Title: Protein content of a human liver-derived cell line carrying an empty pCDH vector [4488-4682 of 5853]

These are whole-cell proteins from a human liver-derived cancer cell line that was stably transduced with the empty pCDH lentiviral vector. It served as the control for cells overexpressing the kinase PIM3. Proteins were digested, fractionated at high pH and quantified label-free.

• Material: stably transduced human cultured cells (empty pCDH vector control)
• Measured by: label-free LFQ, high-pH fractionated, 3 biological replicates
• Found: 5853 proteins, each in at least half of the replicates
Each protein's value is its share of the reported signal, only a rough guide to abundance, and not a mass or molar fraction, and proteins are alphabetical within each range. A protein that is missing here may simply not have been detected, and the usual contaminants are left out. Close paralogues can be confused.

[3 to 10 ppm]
• AASS, Alpha-aminoadipic semialdehyde synthase, mitochondrial
• ACADS, Short-chain specific acyl-CoA dehydrogenase, mitochondrial
• ALAD, Delta-aminolevulinic acid dehydratase
• ALKBH2, DNA oxidative demethylase ALKBH2
• AMFR, E3 ubiquitin-protein ligase AMFR
• ANKRD13A, Ankyrin repeat domain-containing protein 13A
• ANKRD54, Ankyrin repeat domain-containing protein 54
• ANKZF1, tRNA endonuclease ANKZF1
• ANTKMT, Adenine nucleotide translocase lysine N-methyltransferase
• ARHGEF10L, Rho guanine nucleotide exchange factor 10-like protein
• ARMH3, Armadillo-like helical domain-containing protein 3
• ASDURF, ASNSD1 upstream open reading frame protein
• ATG4A, Cysteine protease ATG4A
• ATP6AP2, Renin receptor
• AURKB, Aurora kinase B
• B3GALT6, Beta-1,3-galactosyltransferase 6
• B3GLCT, Beta-1,3-glucosyltransferase
• BCR, Breakpoint cluster region protein
• BOD1, Biorientation of chromosomes in cell division protein 1
• C11orf68, UPF0696 protein C11orf68
• CAAP1, Caspase activity and apoptosis inhibitor 1
• CAVIN1, Caveolae-associated protein 1
• CCDC93, Coiled-coil domain-containing protein 93
• CCNDBP1, Cyclin-D1-binding protein 1
• CD47, Leukocyte surface antigen CD47
• CD58, Lymphocyte function-associated antigen 3
• CDK17, Cyclin-dependent kinase 17
• CDYL, Chromodomain Y-like protein
• CEP55, Centrosomal protein of 55 kDa
• CHID1, Chitinase domain-containing protein 1
• CHMP2A, Charged multivesicular body protein 2a
• CHMP7, Charged multivesicular body protein 7
• CHPT1, Cholinephosphotransferase 1
• CLN5, Bis(monoacylglycero)phosphate synthase CLN5
• CMYA5, Cardiomyopathy-associated protein 5
• CNNM4, Metal transporter CNNM4
• COL18A1, Collagen alpha-1(XVIII) chain
• DDX11L8/DDX11/DDX12P, Putative ATP-dependent DNA helicase DDX11-like protein 8
• DHRS1, Dehydrogenase/reductase SDR family member 1
• DIAPH3, Protein diaphanous homolog 3
• DMAP1, DNA methyltransferase 1-associated protein 1
• DNA2, DNA replication ATP-dependent helicase/nuclease DNA2
• DNAJB2, DnaJ homolog subfamily B member 2
• DUSP11, RNA/RNP complex-1-interacting phosphatase
• EEF1A2, Elongation factor 1-alpha 2
• ELOA, Elongin-A
• ENTPD5, Nucleoside diphosphate phosphatase ENTPD5
• ERBB2, Receptor tyrosine-protein kinase erbB-2
• EXOC6B, Exocyst complex component 6B
• F8A1, 40-kDa huntingtin-associated protein
• FAM3A, Protein FAM3A
• FHIP2A, FHF complex subunit HOOK interacting protein 2A
• FILIP1L, Filamin A-interacting protein 1-like
• FYTTD1, UAP56-interacting factor
• GABPB1, GA-binding protein subunit beta-1
• GCAT, 2-amino-3-ketobutyrate coenzyme A ligase, mitochondrial
• GEMIN7, Gem-associated protein 7
• GFER, FAD-linked sulfhydryl oxidase ALR
• GLT8D1, Glycosyltransferase 8 domain-containing protein 1
• GPRIN3, G protein-regulated inducer of neurite outgrowth 3
• GPX2, Glutathione peroxidase 2
• GTF2H3, General transcription factor IIH subunit 3
• GUK1, Guanylate kinase
• HAUS5, HAUS augmin-like complex subunit 5
• HDAC6, Protein deacetylase HDAC6
• HMG20A, High mobility group protein 20A
• HPS5, BLOC-2 complex member HPS5
• HSPG2, Basement membrane-specific heparan sulfate proteoglycan core protein
• IFI35, Interferon-induced 35 kDa protein
• INCENP, Inner centromere protein
• INTS12, Integrator complex subunit 12
• IRAK1, Interleukin-1 receptor-associated kinase 1
• ITGA1, Integrin alpha-1
• ITM2B, Integral membrane protein 2B
• KCT2, Keratinocyte-associated transmembrane protein 2
• KIF15, Kinesin-like protein KIF15
• KLF5, Krueppel-like factor 5
• KLHL7, Kelch-like protein 7
• L3HYPDH, Trans-3-hydroxy-L-proline dehydratase
• LIG4, DNA ligase 4
• LRCH4, Leucine-rich repeat and calponin homology domain-containing protein 4
• MAFK, Transcription factor MafK
• MAP3K2, Mitogen-activated protein kinase kinase kinase 2
• MAP3K7, Mitogen-activated protein kinase kinase kinase 7
• MBD1, Methyl-CpG-binding domain protein 1
• MED29, Mediator of RNA polymerase II transcription subunit 29
• METTL14, N(6)-adenosine-methyltransferase non-catalytic subunit METTL14
• METTL16, RNA N(6)-adenosine-methyltransferase METTL16
• MFN1, Mitofusin-1
• MFSD5, Molybdate-anion transporter
• MGA, MAX gene-associated protein
• MMTAG2, Multiple myeloma tumor-associated protein 2
• MON1B, Vacuolar fusion protein MON1 homolog B
• MRPL33, Large ribosomal subunit protein bL33m
• MRPL54, Large ribosomal subunit protein mL54
• MSTO1, Protein misato homolog 1
• MTA3, Metastasis-associated protein MTA3
• MTG2, Mitochondrial ribosome-associated GTPase 2
• MTMR1, Phosphatidylinositol-3-phosphate phosphatase MTMR1
• MZT2A, Mitotic-spindle organizing protein 2A
• NAA11, N-alpha-acetyltransferase 11
• NAB1, NGFI-A-binding protein 1
• NAT14, Probable N-acetyltransferase 14
• NDUFB5, NADH dehydrogenase [ubiquinone] 1 beta subcomplex subunit 5, mitochondrial
• NEK7, Serine/threonine-protein kinase Nek7
• NOL3, Nucleolar protein 3
• NRDE2, Nuclear exosome regulator NRDE2
• NUCKS1, Nuclear ubiquitous casein and cyclin-dependent kinase substrate 1
• NUSAP1, Nucleolar and spindle-associated protein 1
• OPLAH, 5-oxoprolinase
• PAAF1, Proteasomal ATPase-associated factor 1
• PAIP2, Polyadenylate-binding protein-interacting protein 2
• PDCD2, Programmed cell death protein 2
• PDP1, [Pyruvate dehydrogenase [acetyl-transferring]]-phosphatase 1, mitochondrial
• PHRF1, PHD and RING finger domain-containing protein 1
• PHYHIPL, Phytanoyl-CoA hydroxylase-interacting protein-like
• PIGO, GPI ethanolamine phosphate transferase 3, catalytic subunit
• PIK3CD, Phosphatidylinositol 4,5-bisphosphate 3-kinase catalytic subunit delta isoform
• PIKFYVE, 1-phosphatidylinositol 3-phosphate 5-kinase
• PKIB, cAMP-dependent protein kinase inhibitor beta
• PLCG2, 1-phosphatidylinositol 4,5-bisphosphate phosphodiesterase gamma-2
• PLEKHA6, Pleckstrin homology domain-containing family A member 6
• PLOD2, Procollagen-lysine,2-oxoglutarate 5-dioxygenase 2
• PMF1, Polyamine-modulated factor 1
• POLR3B, DNA-directed RNA polymerase III subunit RPC2
• POLR3D, DNA-directed RNA polymerase III subunit RPC4
• PPT2, Lysosomal thioesterase PPT2
• PRAG1, Inactive tyrosine-protein kinase PRAG1
• PRMT7, Protein arginine N-methyltransferase 7
• PROS1, Vitamin K-dependent protein S
• PSMG4, Proteasome assembly chaperone 4
• PTGFRN, Prostaglandin F2 receptor negative regulator
• PTP4A1, Protein tyrosine phosphatase type IVA 1
• PTPMT1, Phosphatidylglycerophosphatase and protein-tyrosine phosphatase 1
• PYGO2, Pygopus homolog 2
• RAB22A, Ras-related protein Rab-22A
• RAB43, Ras-related protein Rab-43
• RAD1, Cell cycle checkpoint protein RAD1
• RBKS, Ribokinase
• RETREG3, Reticulophagy regulator 3
• RINT1, RAD50-interacting protein 1
• RPP38, Ribonuclease P protein subunit p38
• SDC2, Syndecan-2
• SDE2, Splicing regulator SDE2
• SELENOO, Protein adenylyltransferase SelO, mitochondrial
• SENP6, Sentrin-specific protease 6
• SERPING1, Plasma protease C1 inhibitor
• SIKE1, Suppressor of IKBKE 1
• SKA1, SKA complex subunit 1
• SLC16A2, Monocarboxylate transporter 8
• SLC37A4, Glucose-6-phosphate exchanger SLC37A4
• SRBD1, S1 RNA-binding domain-containing protein 1
• SSX2IP, Afadin- and alpha-actinin-binding protein
• STARD7, StAR-related lipid transfer protein 7, mitochondrial
• SYNPO, Synaptopodin
• SZRD1, SUZ RNA-binding domain-containing
• TAF5, Transcription initiation factor TFIID subunit 5
• TASOR2, Protein TASOR 2
• TBC1D17, TBC1 domain family member 17
• TCEAL1, Transcription elongation factor A protein-like 1
• TCF20, Transcription factor 20
• TDP1, Tyrosyl-DNA phosphodiesterase 1
• TELO2, Telomere length regulation protein TEL2 homolog
• TFDP1, Transcription factor Dp-1
• TGFBR3, Transforming growth factor beta receptor type 3
• TLCD1, TLC domain-containing protein 1
• TM7SF2, Delta(14)-sterol reductase TM7SF2
• TMCC3, Transmembrane and coiled-coil domain protein 3
• TMEM201, Transmembrane protein 201
• TP53BP2, Apoptosis-stimulating of p53 protein 2
• TRAPPC11, Trafficking protein particle complex subunit 11
• TRMU, Mitochondrial tRNA-specific 2-thiouridylase 1
• TSPAN4, Tetraspanin-4
• TSPYL2, Testis-specific Y-encoded-like protein 2
• TUBGCP6, Gamma-tubulin complex component 6
• TXNDC15, Thioredoxin domain-containing protein 15
• TYSND1, Peroxisomal leader peptide-processing protease
• UBAP1, Ubiquitin-associated protein 1
• UBR3, E3 ubiquitin-protein ligase UBR3
• UIMC1, BRCA1-A complex subunit RAP80
• UNC119B, Protein unc-119 homolog B
• UNC13B, Protein unc-13 homolog B
• UPF2, Regulator of nonsense transcripts 2
• UPF3B, Regulator of nonsense transcripts 3B
• UQCRQ, Cytochrome b-c1 complex subunit 8
• USP22, Ubiquitin carboxyl-terminal hydrolase 22
• VANGL1, Vang-like protein 1
• VPS8, Vacuolar protein sorting-associated protein 8 homolog
• WARS2, Tryptophan--tRNA ligase, mitochondrial
• WDR41, WD repeat-containing protein 41
• ZCCHC3, Zinc finger CCHC domain-containing protein 3
• ZNF195, Zinc finger protein 195
• ZNF277, Zinc finger protein 277
• ZNF316, Zinc finger protein 316
• ZNHIT2, Zinc finger HIT domain-containing protein 2